Glyceric acid 3-phosphate

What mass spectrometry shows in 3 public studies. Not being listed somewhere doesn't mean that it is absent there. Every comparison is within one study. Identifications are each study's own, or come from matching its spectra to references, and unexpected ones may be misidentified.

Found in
cultured cells (Escherichia coli) — 2 studies
bone marrow (Mus musculus) — 1 study

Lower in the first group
adaptively evolved crp mutant populations vs ancestral crp mutant, in Escherichia coli K-12 MG1655 cells grown aerobically in glucose minimal medium with MOPS: 1.5× (n=6)